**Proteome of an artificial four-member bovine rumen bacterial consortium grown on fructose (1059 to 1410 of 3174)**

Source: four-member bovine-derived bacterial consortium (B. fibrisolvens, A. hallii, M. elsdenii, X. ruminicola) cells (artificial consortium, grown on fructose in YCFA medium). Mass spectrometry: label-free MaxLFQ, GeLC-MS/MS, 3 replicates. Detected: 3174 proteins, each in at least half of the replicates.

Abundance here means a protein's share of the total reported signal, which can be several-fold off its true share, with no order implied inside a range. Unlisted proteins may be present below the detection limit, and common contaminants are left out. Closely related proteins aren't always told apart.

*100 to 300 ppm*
gene or accession	protein	matched species
AVO73563.1	30S ribosome-binding factor RbfA	Megasphaera elsdenii
AVO73682.1	glutamine-hydrolyzing GMP synthase	Megasphaera elsdenii
AVO73757.1	acyl-CoA dehydrogenase	Megasphaera elsdenii
AVO73764.1	3-oxoacyl-[acyl-carrier-protein] reductase	Megasphaera elsdenii
AVO73778.1	3-deoxy-8-phosphooctulonate synthase	Megasphaera elsdenii
AVO73829.1	RNA-binding protein S1	Megasphaera elsdenii
AVO73875.1	RNA-binding protein	Megasphaera elsdenii
AVO73945.1	glutathione peroxidase	Megasphaera elsdenii
AVO73957.1	type I 3-dehydroquinate dehydratase	Megasphaera elsdenii
AVO73995.1	dihydropteroate synthase	Megasphaera elsdenii
AVO74012.1	iron-containing alcohol dehydrogenase	Megasphaera elsdenii
AVO74031.1	serine dehydratase subunit alpha family protein	Megasphaera elsdenii
AVO74055.1	alpha-glucosidase	Megasphaera elsdenii
AVO74126.1	acyl-CoA dehydrogenase	Megasphaera elsdenii
AVO74127.1	crotonase	Megasphaera elsdenii
AVO74150.1	hydrolase	Megasphaera elsdenii
AVO74158.1	acetolactate decarboxylase	Megasphaera elsdenii
AVO74198.1	sporulation protein	Megasphaera elsdenii
AVO74201.1	adenylosuccinate synthase	Megasphaera elsdenii
AVO74233.1	single-stranded DNA-binding protein	Megasphaera elsdenii
AVO74411.1	tyrosine--tRNA ligase	Megasphaera elsdenii
AVO74412.1	DNA-directed RNA polymerase subunit beta	Megasphaera elsdenii
AVO74424.1	50S ribosomal protein L23	Megasphaera elsdenii
AVO74487.1	copper amine oxidase N-terminal domain-containing protein	Megasphaera elsdenii
AVO74488.1	aspartate carbamoyltransferase catalytic subunit	Megasphaera elsdenii
AVO74599.1	redox-sensing transcriptional repressor Rex	Megasphaera elsdenii
AVO74601.1	DNA-binding response regulator	Megasphaera elsdenii
AVO74773.1	purine-nucleoside phosphorylase	Megasphaera elsdenii
AVO74807.1	ATP-dependent Clp protease ATP-binding subunit ClpX	Megasphaera elsdenii
AVO74868.1	preprotein translocase subunit YajC	Megasphaera elsdenii
AVO74902.1	anaerobic ribonucleoside-triphosphate reductase activating protein	Megasphaera elsdenii
AVO74918.1	alcohol dehydrogenase	Megasphaera elsdenii
AVO74926.1	NAD-dependent protein deacylase	Megasphaera elsdenii
AVO74927.1	HD domain-containing protein	Megasphaera elsdenii
AVO74932.1	3-methyl-2-oxobutanoate hydroxymethyltransferase	Megasphaera elsdenii
AVO74981.1	efflux RND transporter periplasmic adaptor subunit	Megasphaera elsdenii
AVO75024.1	ribosome assembly RNA-binding protein YhbY	Megasphaera elsdenii
AVO75028.1	HD domain-containing protein	Megasphaera elsdenii
AVO75064.1	polyribonucleotide nucleotidyltransferase	Megasphaera elsdenii
AVO75184.1	PFL family protein	Megasphaera elsdenii
AVO75220.1	amino acid ABC transporter ATP-binding protein	Megasphaera elsdenii
AVO75238.1	30S ribosomal protein S20	Megasphaera elsdenii
AVO75250.1	Cof-type HAD-IIB family hydrolase	Megasphaera elsdenii
AVO75319.1	DNA-directed RNA polymerase subunit omega	Megasphaera elsdenii
AVO75325.1	methionyl-tRNA formyltransferase	Megasphaera elsdenii
AVO75386.1	pyridoxamine 5-phosphate oxidase	Megasphaera elsdenii
AVO75476.1	oxidoreductase	Megasphaera elsdenii
AVO75488.1	Asp-tRNA(Asn)/Glu-tRNA(Gln) amidotransferase subunit GatA	Megasphaera elsdenii
AVO75565.1	XRE family transcriptional regulator	Megasphaera elsdenii
AVO75624.1	radical SAM protein	Megasphaera elsdenii
CS2D02G322900.1		
CS5B02G473100.1		
CS5D02G459400.1.cds1		
SHH02919.1	dihydroxy-acid dehydratase	Butyrivibrio fibrisolvens
SHH03514.1	phosphate starvation-inducible protein PhoH	Butyrivibrio fibrisolvens
SHH04335.1	Glycosyl hydrolases family 43	Butyrivibrio fibrisolvens
SHH04764.1	iron (metal) dependent repressor, DtxR family	Butyrivibrio fibrisolvens
SHH05355.1	hypothetical protein SAMN02745229_00099	Butyrivibrio fibrisolvens
SHH12656.1	oligoendopeptidase, M3 family	Butyrivibrio fibrisolvens
SHH12756.1	oligopeptide transport system ATP-binding protein	Butyrivibrio fibrisolvens
SHH12823.1	oligopeptide transport system permease protein	Butyrivibrio fibrisolvens
SHH13428.1	flotillin	Butyrivibrio fibrisolvens
SHH41264.1	DNA-binding response regulator, LytR/AlgR family	Butyrivibrio fibrisolvens
SHH41302.1	hypothetical protein SAMN02745229_00379	Butyrivibrio fibrisolvens
SHH41388.1	hypothetical protein SAMN02745229_00381	Butyrivibrio fibrisolvens
SHH43614.1	small subunit ribosomal protein S20	Butyrivibrio fibrisolvens
SHH46020.1	homocysteine S-methyltransferase	Butyrivibrio fibrisolvens
SHH46559.1	rhamnulose-1-phosphate aldolase	Butyrivibrio fibrisolvens
SHH47120.1	large conductance mechanosensitive channel	Butyrivibrio fibrisolvens
SHH48091.1	hypothetical protein SAMN02745229_00543	Butyrivibrio fibrisolvens
SHH48159.1	16S rRNA processing protein RimM	Butyrivibrio fibrisolvens
SHH52618.1	transcriptional regulator, DeoR family	Butyrivibrio fibrisolvens
SHH53662.1	3-dehydroquinate dehydratase	Butyrivibrio fibrisolvens
SHH55478.1	hypothetical protein SAMN02745229_00656	Butyrivibrio fibrisolvens
SHH56011.1	trk system potassium uptake protein TrkA	Butyrivibrio fibrisolvens
SHH58324.1	Enterochelin esterase	Butyrivibrio fibrisolvens
SHH58513.1	beta-glucosidase	Butyrivibrio fibrisolvens
SHH67518.1	endoglucanase	Butyrivibrio fibrisolvens
SHH68513.1	fructokinase	Butyrivibrio fibrisolvens
SHH82284.1	two-component system, chemotaxis family, response regulator CheV	Butyrivibrio fibrisolvens
SHH82384.1	cyclase	Butyrivibrio fibrisolvens
SHH83816.1	hypothetical protein SAMN02745229_00950	Butyrivibrio fibrisolvens
SHH84454.1	ADP-ribose pyrophosphatase YjhB, NUDIX family	Butyrivibrio fibrisolvens
SHH85849.1	Endo-1,4-beta-xylanase, GH35 family	Butyrivibrio fibrisolvens
SHH90082.1	alpha-L-rhamnosidase	Butyrivibrio fibrisolvens
SHH90525.1	Polysaccharide deacetylase	Butyrivibrio fibrisolvens
SHH94175.1	starch synthase	Butyrivibrio fibrisolvens
SHI04569.1	L-threonylcarbamoyladenylate synthase	Butyrivibrio fibrisolvens
SHI05075.1	NAD-dependent deacetylase	Butyrivibrio fibrisolvens
SHI11301.1	adenylosuccinate lyase	Butyrivibrio fibrisolvens
SHI11573.1	dipeptidase D	Butyrivibrio fibrisolvens
SHI11888.1	dinuclear metal center protein, YbgI/SA1388 family	Butyrivibrio fibrisolvens
SHI15130.1	hypothetical protein SAMN02745229_01676	Butyrivibrio fibrisolvens
SHI15672.1	transcriptional pleiotropic repressor	Butyrivibrio fibrisolvens
SHI15689.1	DNA topoisomerase-1	Butyrivibrio fibrisolvens
SHI15845.1	transcriptional regulator, TetR family	Butyrivibrio fibrisolvens
SHI18616.1	dihydroneopterin aldolase / 2-amino-4-hydroxy-6-hydroxymethyldihydropteridine diphosphokinase	Butyrivibrio fibrisolvens
SHI18686.1	alpha-galactosidase	Butyrivibrio fibrisolvens
SHI18877.1	hypothetical protein SAMN02745229_01983	Butyrivibrio fibrisolvens
SHI20048.1	branched-chain amino acid transport system substrate-binding protein	Butyrivibrio fibrisolvens
SHI20554.1	hypothetical protein SAMN02745229_02067	Butyrivibrio fibrisolvens
SHI20769.1	molecular chaperone DnaJ	Butyrivibrio fibrisolvens
SHI20792.1	molecular chaperone GrpE	Butyrivibrio fibrisolvens
SHI21789.1	GDSL-like Lipase/Acylhydrolase family protein	Butyrivibrio fibrisolvens
SHI22010.1	Putative adhesin	Butyrivibrio fibrisolvens
SHI22471.1	L-glyceraldehyde 3-phosphate reductase	Butyrivibrio fibrisolvens
SHI22488.1	hypothetical protein SAMN02745229_02192	Butyrivibrio fibrisolvens
SHI23085.1	Uncharacterized conserved protein YloU, alkaline shock protein (Asp23) family	Butyrivibrio fibrisolvens
SHI23198.1	ATP phosphoribosyltransferase regulatory subunit	Butyrivibrio fibrisolvens
SHI23321.1	large subunit ribosomal protein L27	Butyrivibrio fibrisolvens
SHI23338.1	RNA-binding protein	Butyrivibrio fibrisolvens
SHI24413.1	3-phosphoshikimate 1-carboxyvinyltransferase	Butyrivibrio fibrisolvens
SHI24501.1	phenylalanyl-tRNA synthetase beta subunit	Butyrivibrio fibrisolvens
SHI25149.1	hypothetical protein SAMN02745229_02405	Butyrivibrio fibrisolvens
SHI25359.1	23S rRNA (guanosine2251-2'-O)-methyltransferase	Butyrivibrio fibrisolvens
SHI25432.1	argininosuccinate synthase	Butyrivibrio fibrisolvens
SHI25965.1	hypothetical protein SAMN02745229_02497	Butyrivibrio fibrisolvens
SHI27749.1	reactive intermediate/imine deaminase	Butyrivibrio fibrisolvens
SHI28500.1	flagellar assembly factor FliW	Butyrivibrio fibrisolvens
SHI28593.1	ATPase family associated with various cellular activities (AAA)	Butyrivibrio fibrisolvens
SHI29034.1	methionyl aminopeptidase	Butyrivibrio fibrisolvens
SHI29155.1	carbohydrate diacid regulator	Butyrivibrio fibrisolvens
SHI29708.1	alpha-D-xyloside xylohydrolase	Butyrivibrio fibrisolvens
SHI31071.1	dTDP-4-amino-4,6-dideoxygalactose transaminase	Butyrivibrio fibrisolvens
SHI31401.1	UDP-glucuronate 4-epimerase	Butyrivibrio fibrisolvens
SHI36110.1	uncharacterized protein SAMN02745229_02969	Butyrivibrio fibrisolvens
SHI44098.1	4-diphosphocytidyl-2-C-methyl-D-erythritol kinase	Butyrivibrio fibrisolvens
SHI46494.1	5-(carboxyamino)imidazole ribonucleotide mutase	Butyrivibrio fibrisolvens
SHI56021.1	DNA gyrase subunit A	Butyrivibrio fibrisolvens
SHI56194.1	DNA polymerase-3 subunit beta	Butyrivibrio fibrisolvens
SHI56639.1	chromosome partitioning protein	Butyrivibrio fibrisolvens
SHI59363.1	peptide chain release factor 3	Butyrivibrio fibrisolvens
SHI69501.1	SCP-2 sterol transfer family protein	Butyrivibrio fibrisolvens
SHI69635.1	starch phosphorylase	Butyrivibrio fibrisolvens
SHI72841.1	serine O-acetyltransferase	Butyrivibrio fibrisolvens
SHI73170.1	CDP-glycerol glycerophosphotransferase	Butyrivibrio fibrisolvens
SHI73211.1	2-C-methyl-D-erythritol 4-phosphate cytidylyltransferase	Butyrivibrio fibrisolvens
SHI77667.1	acetolactate synthase, small subunit	Butyrivibrio fibrisolvens
SHI77997.1	F-type H+-transporting ATPase subunit b	Butyrivibrio fibrisolvens
SHI82355.1	Predicted phospholipase, patatin/cPLA2 family	Butyrivibrio fibrisolvens
SHI85400.1	Putative negative regulator of RcsB-dependent stress response	Butyrivibrio fibrisolvens
SHI90332.1	protein phosphatase	Butyrivibrio fibrisolvens
SHI90496.1	DNA-binding response regulator, OmpR family, contains REC and winged-helix (wHTH) domain	Butyrivibrio fibrisolvens
SHI90616.1	uridine kinase	Butyrivibrio fibrisolvens
SHI91550.1	ABC-2 type transport system ATP-binding protein	Butyrivibrio fibrisolvens
SHI92164.1	diaminopimelate epimerase	Butyrivibrio fibrisolvens
SHI93465.1	ABC-type glycerol-3-phosphate transport system, substrate-binding protein	Butyrivibrio fibrisolvens
SHI96814.1	chromosome partitioning protein	Butyrivibrio fibrisolvens
SHJ01108.1	hypothetical protein SAMN02745229_03969	Butyrivibrio fibrisolvens
SHJ03046.1	tagaturonate reductase	Butyrivibrio fibrisolvens
SHJ06027.1	transcriptional attenuator, LytR family	Butyrivibrio fibrisolvens
SHJ06930.1	Phosphorylase superfamily protein	Butyrivibrio fibrisolvens
SHJ09866.1	exodeoxyribonuclease-3	Butyrivibrio fibrisolvens
WP_005343419.1	3-hydroxybutyryl-CoA dehydrogenase	
WP_005345699.1	50S ribosomal protein L11	
WP_013062998.1	hypoxanthine phosphoribosyltransferase	
WP_013063032.1	acyl-CoA carboxylase subunit beta	Prevotella ruminicola
WP_013063102.1	hypothetical protein	Prevotella ruminicola
WP_013063155.1	phosphoribosylamine--glycine ligase	Prevotella ruminicola
WP_013063241.1	ROK family protein	Prevotella ruminicola
WP_013063379.1	phosphoglucosamine mutase	
WP_013063423.1	glycoside hydrolase family 97 protein	Prevotella ruminicola
WP_013063464.1	adenylosuccinate lyase	
WP_013063510.1	AMP-binding protein	Prevotella ruminicola
WP_013063536.1	serine acetyltransferase	
WP_013063601.1	helix-turn-helix domain-containing protein	
WP_013063730.1	porin family protein	Prevotella ruminicola
WP_013063820.1	DNA-directed RNA polymerase subunit omega	
WP_013064037.1	4Fe-4S dicluster domain-containing protein	
WP_013064109.1	4-hydroxy-tetrahydrodipicolinate synthase	
WP_013064172.1	mannonate dehydratase	
WP_013064281.1	ribose 5-phosphate isomerase B	
WP_013064402.1	AsnC family transcriptional regulator	
WP_013064615.1	SDR family oxidoreductase	
WP_013064665.1	rod shape-determining protein	
WP_013064684.1	NADH peroxidase	
WP_013064693.1	TonB-dependent receptor	Prevotella ruminicola
WP_013064696.1	TonB-dependent receptor	Prevotella ruminicola
WP_013064936.1	co-chaperone GroES	
WP_013064977.1	thiazole synthase	Prevotella ruminicola
WP_013065219.1	lipoprotein	Prevotella ruminicola
WP_013065229.1	DUF4494 domain-containing protein	Prevotella ruminicola
WP_013065233.1	50S ribosomal protein L19	
WP_013065481.1	phospho-sugar mutase	
WP_013065504.1	glycoside hydrolase family 97 protein	Prevotella ruminicola
WP_013065551.1	pyridoxal 5'-phosphate synthase lyase subunit PdxS	Prevotella ruminicola
WP_013065614.1	peptide-methionine (S)-S-oxide reductase MsrA	Prevotella ruminicola
WP_013065620.1	OmpA family protein	Prevotella ruminicola
WP_013065707.1	2,3-bisphosphoglycerate-independent phosphoglycerate mutase	Prevotella ruminicola
WP_014015502.1	NADH:flavin oxidoreductase	Megasphaera elsdenii
WP_014015838.1	DUF47 family protein	
WP_014015942.1	methyltransferase domain-containing protein	Megasphaera elsdenii
WP_014016428.1	aminotransferase class I/II-fold pyridoxal phosphate-dependent enzyme	Megasphaera elsdenii
WP_021906452.1	electron transfer flavoprotein subunit beta/FixA family protein	Anaerobutyricum hallii
WP_041385475.1	capsule biosynthesis protein	Prevotella ruminicola
WP_041385854.1	5-dehydro-4-deoxy-D-glucuronate isomerase	Prevotella ruminicola
WP_041385857.1	DUF4840 domain-containing protein	
WP_041386837.1	2-oxoacid:acceptor oxidoreductase subunit alpha	Prevotella ruminicola
WP_080517151.1	peptidylprolyl isomerase	
WP_080517203.1	SusF/SusE family outer membrane protein	Prevotella ruminicola
WP_143040062.1	SusC/RagA family TonB-linked outer membrane protein	Prevotella ruminicola

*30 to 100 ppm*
id	description	matched species
AVO73483.1	UDP-N-acetylmuramate dehydrogenase	Megasphaera elsdenii
AVO73503.1	tetratricopeptide repeat protein	Megasphaera elsdenii
AVO73525.1	carbohydrate kinase	Megasphaera elsdenii
AVO73527.1	trpR protein	Megasphaera elsdenii
AVO73724.1	HTH domain-containing protein	Megasphaera elsdenii
AVO73803.1	hypothetical protein C6362_01910	Megasphaera elsdenii
AVO73817.1	hypothetical protein C6362_01985	Megasphaera elsdenii
AVO73832.1	bifunctional 3,4-dihydroxy-2-butanone-4-phosphate synthase/GTP cyclohydrolase II	Megasphaera elsdenii
AVO73868.1	hypothetical protein C6362_02285	Megasphaera elsdenii
AVO73884.1	glucose-6-phosphate isomerase	Megasphaera elsdenii
AVO73911.1	imidazole glycerol phosphate synthase subunit HisF	Megasphaera elsdenii
AVO73926.1	hypothetical protein C6362_02595	Megasphaera elsdenii
AVO73971.1	L-serine ammonia-lyase, iron-sulfur-dependent, subunit beta	Megasphaera elsdenii
AVO74068.1	NUDIX hydrolase	Megasphaera elsdenii
AVO74089.1	elongation factor G	Megasphaera elsdenii
AVO74111.1	nitrogen fixation protein NifH	Megasphaera elsdenii
AVO74121.1	iron-only hydrogenase system regulator	Megasphaera elsdenii
AVO74286.1	M13 family peptidase	Megasphaera elsdenii
AVO74287.1	pyruvate kinase	Megasphaera elsdenii
AVO74289.1	hypothetical protein C6362_04670	Megasphaera elsdenii
AVO74425.1	50S ribosomal protein L2	Megasphaera elsdenii
AVO74435.1	30S ribosomal protein S14	Megasphaera elsdenii
AVO74446.1	translation initiation factor IF-1	Megasphaera elsdenii
AVO74595.1	homoserine kinase	Megasphaera elsdenii
AVO74747.1	hypothetical protein C6362_07295	Megasphaera elsdenii
AVO74799.1	hypothetical protein C6362_07570	Megasphaera elsdenii
AVO74814.1	IreB family regulatory phosphoprotein	Megasphaera elsdenii
AVO74815.1	Holliday junction resolvase RuvX	Megasphaera elsdenii
AVO74847.1	50S ribosomal protein L32	Megasphaera elsdenii
AVO74866.1	tRNA preQ1(34) S-adenosylmethionine ribosyltransferase-isomerase QueA	Megasphaera elsdenii
AVO74883.1	lactate permease	Megasphaera elsdenii
AVO75015.1	preprotein translocase subunit SecA	Megasphaera elsdenii
AVO75055.1	transcriptional repressor	Megasphaera elsdenii
AVO75065.1	deoxyuridine 5'-triphosphate nucleotidohydrolase	Megasphaera elsdenii
AVO75066.1	NUDIX hydrolase	Megasphaera elsdenii
AVO75191.1	ATP synthase F0 subunit B	Megasphaera elsdenii
AVO75210.1	dTDP-4-dehydrorhamnose reductase	Megasphaera elsdenii
AVO75236.1	aminopeptidase	Megasphaera elsdenii
AVO75292.1	proline--tRNA ligase	Megasphaera elsdenii
AVO75305.1	XTP/dITP diphosphatase	Megasphaera elsdenii
AVO75425.1	hypothetical protein C6362_10990	Megasphaera elsdenii
AVO75569.1	GntR family transcriptional regulator	Megasphaera elsdenii
CS4A02G268700.1		
SHH01657.1	Uncharacterized protein, UPF0371 family	Butyrivibrio fibrisolvens
SHH04060.1	Uncharacterized protein, UPF0160 family	Butyrivibrio fibrisolvens
SHH14251.1	hypothetical protein SAMN02745229_00341	Butyrivibrio fibrisolvens
SHH41145.1	manganese-dependent inorganic pyrophosphatase	Butyrivibrio fibrisolvens
SHH42051.1	zinc-ribbon domain-containing protein	Butyrivibrio fibrisolvens
SHH42285.1	Uncharacterized conserved protein, DUF1015 family	Butyrivibrio fibrisolvens
SHH44155.1	Radical SAM superfamily enzyme, MoaA/NifB/PqqE/SkfB family	Butyrivibrio fibrisolvens
SHH45174.1	L-ascorbate metabolism protein UlaG, beta-lactamase superfamily	Butyrivibrio fibrisolvens
SHH67197.1	Carbohydrate binding module (family 6)	Butyrivibrio fibrisolvens
SHH68108.1	aminotransferase	Butyrivibrio fibrisolvens
SHH82920.1	anthranilate synthase component 1	Butyrivibrio fibrisolvens
SHH88205.1	dUTP pyrophosphatase	Butyrivibrio fibrisolvens
SHH89033.1	3-dehydroquinate synthase	Butyrivibrio fibrisolvens
SHI02844.1	NADH-FMN oxidoreductase RutF, flavin reductase (DIM6/NTAB) family	Butyrivibrio fibrisolvens
SHI03142.1	Radical SAM superfamily enzyme YgiQ, UPF0313 family	Butyrivibrio fibrisolvens
SHI03337.1	N-acetylneuraminate synthase	Butyrivibrio fibrisolvens
SHI03892.1	dTDP-4-amino-4,6-dideoxygalactose transaminase	Butyrivibrio fibrisolvens
SHI04549.1	ribose 5-phosphate isomerase B	Butyrivibrio fibrisolvens
SHI05006.1	small subunit ribosomal protein S18	Butyrivibrio fibrisolvens
SHI11750.1	hypothetical protein SAMN02745229_01520	Butyrivibrio fibrisolvens
SHI13019.1	capsular exopolysaccharide family	Butyrivibrio fibrisolvens
SHI13938.1	Uncharacterized protein YxjI	Butyrivibrio fibrisolvens
SHI15155.1	DNA ligase (NAD+)	Butyrivibrio fibrisolvens
SHI15235.1	septum site-determining protein MinC	Butyrivibrio fibrisolvens
SHI15336.1	chemotaxis protein CheC	Butyrivibrio fibrisolvens
SHI17719.1	histidinol-phosphate aminotransferase	Butyrivibrio fibrisolvens
SHI18631.1	GTP cyclohydrolase I	Butyrivibrio fibrisolvens
SHI20445.1	exodeoxyribonuclease V alpha subunit	Butyrivibrio fibrisolvens
SHI20526.1	cell division transport system ATP-binding protein	Butyrivibrio fibrisolvens
SHI20653.1	putative holliday junction resolvase	Butyrivibrio fibrisolvens
SHI20664.1	Uncharacterized protein, UPF0297 family	Butyrivibrio fibrisolvens
SHI20855.1	hypothetical protein SAMN02745229_02096	Butyrivibrio fibrisolvens
SHI23218.1	imidazoleglycerol-phosphate dehydratase	Butyrivibrio fibrisolvens
SHI23363.1	ribosome-associated protein	Butyrivibrio fibrisolvens
SHI24000.1	DNA-binding response regulator, OmpR family, contains REC and winged-helix (wHTH) domain	Butyrivibrio fibrisolvens
SHI24140.1	GTP-binding protein Era	Butyrivibrio fibrisolvens
SHI24404.1	prephenate dehydrogenase	Butyrivibrio fibrisolvens
SHI26040.1	PH domain-containing protein	Butyrivibrio fibrisolvens
SHI26310.1	hypothetical protein SAMN02745229_02554	Butyrivibrio fibrisolvens
SHI27777.1	valyl-tRNA synthetase	Butyrivibrio fibrisolvens
SHI28422.1	hypothetical protein SAMN02745229_02757	Butyrivibrio fibrisolvens
SHI31303.1	4Fe-4S single cluster domain-containing protein	Butyrivibrio fibrisolvens
SHI31365.1	GDSL-like Lipase/Acylhydrolase	Butyrivibrio fibrisolvens
SHI38237.1	4-O-beta-D-mannosyl-D-glucose phosphorylase	Butyrivibrio fibrisolvens
SHI40490.1	dihydrodipicolinate reductase	Butyrivibrio fibrisolvens
SHI43823.1	dihydroorotase	Butyrivibrio fibrisolvens
SHI45981.1	Sugar kinase of the NBD/HSP70 family, may contain an N-terminal HTH domain	Butyrivibrio fibrisolvens
SHI46249.1	glutamine synthetase	Butyrivibrio fibrisolvens
SHI52765.1	CubicO group peptidase, beta-lactamase class C family	Butyrivibrio fibrisolvens
SHI59259.1	small subunit ribosomal protein S15	Butyrivibrio fibrisolvens
SHI59895.1	transcriptional regulator, ArgR family	Butyrivibrio fibrisolvens
SHI61891.1	L-ribulose-5-phosphate 4-epimerase	Butyrivibrio fibrisolvens
SHI70739.1	cellobiose phosphorylase	Butyrivibrio fibrisolvens
SHI73318.1	DNA-binding transcriptional activator of the SARP family	Butyrivibrio fibrisolvens
SHI77737.1	acetolactate synthase, small subunit	Butyrivibrio fibrisolvens
SHI82399.1	xylan 1,4-beta-xylosidase	Butyrivibrio fibrisolvens
SHI88619.1	UDP-N-acetylglucosamine 2-epimerase (non-hydrolysing)	Butyrivibrio fibrisolvens
SHI92127.1	molecular chaperone Hsp33	Butyrivibrio fibrisolvens
SHI93694.1	hypothetical protein SAMN02745229_03863	Butyrivibrio fibrisolvens
SHJ03344.1	aspartate aminotransferase	Butyrivibrio fibrisolvens
SHJ04655.1	Transglutaminase-like superfamily protein	Butyrivibrio fibrisolvens
SHJ07053.1	hypothetical protein SAMN02745229_04058	Butyrivibrio fibrisolvens
WP_005343669.1	50S ribosomal protein L21	
WP_013063171.1	NADH-quinone oxidoreductase subunit D	Prevotella ruminicola
WP_013063174.1	DUF5110 domain-containing protein	Prevotella ruminicola
WP_013063198.1	hypothetical protein	
WP_013063370.1	DUF3737 family protein	
WP_013063382.1	hybrid sensor histidine kinase/response regulator	
WP_013063435.1	pyridoxal phosphate-dependent aminotransferase	
WP_013063500.1	DUF4254 domain-containing protein	
WP_013063558.1	30S ribosomal protein S9	
WP_013063596.1	UDP-N-acetylmuramoyl-L-alanyl-D-glutamate--2,6-diaminopimelate ligase	Prevotella ruminicola
WP_013063623.1	acyl-ACP--UDP-N-acetylglucosamine O-acyltransferase	
WP_013063752.1	stress protein	Prevotella ruminicola
WP_013063885.1	3'-5' exonuclease	Prevotella ruminicola
WP_013064085.1	ROK family protein	
WP_013064094.1	branched-chain amino acid aminotransferase	Prevotella ruminicola
WP_013064201.1	polyprenyl synthetase family protein	Prevotella ruminicola
WP_013064279.1	methionine adenosyltransferase	
WP_013064280.1	tagaturonate reductase	
WP_013064691.1	nitroreductase	
WP_013064713.1	diaminopimelate dehydrogenase	
WP_013064715.1	30S ribosomal protein S10	
WP_013064742.1	50S ribosomal protein L6	
WP_013064756.1	hypothetical protein	
WP_013064850.1	tyrosine--tRNA ligase	Prevotella ruminicola
WP_013064854.1	2-oxoacid:ferredoxin oxidoreductase subunit beta	
WP_013064886.1	hypothetical protein	Prevotella ruminicola
WP_013065004.1	gluconate 5-dehydrogenase	
WP_013065020.1	glutamine-hydrolyzing GMP synthase	
WP_013065081.1	response regulator transcription factor	
WP_013065314.1	Dabb family protein	
WP_013065343.1	peptidylprolyl isomerase	
WP_013065502.1	DUF4975 domain-containing protein	Prevotella ruminicola
WP_013065512.1	L-ribulose-5-phosphate 4-epimerase	
WP_013065674.1	DegT/DnrJ/EryC1/StrS family aminotransferase	Prevotella ruminicola
WP_013065686.1	aspartate-semialdehyde dehydrogenase	
WP_014015686.1	HAD family hydrolase	Megasphaera elsdenii
WP_014016919.1	DUF4127 family protein	Megasphaera elsdenii
WP_021907831.1	30S ribosomal protein S3	
WP_033149489.1	50S ribosomal protein L18	
WP_033150052.1	Na(+)-translocating NADH-quinone reductase subunit A	
WP_033151401.1	ATP phosphoribosyltransferase	
WP_041385468.1	ATP-dependent Clp endopeptidase proteolytic subunit ClpP	Prevotella ruminicola
WP_080517211.1	DUF5115 domain-containing protein	Prevotella ruminicola
WP_096240966.1	phosphoribosylaminoimidazolesuccinocarboxamide synthase	Anaerobutyricum hallii
WP_096241089.1	50S ribosomal protein L7/L12	
WP_096241090.1	50S ribosomal protein L10	Anaerobutyricum hallii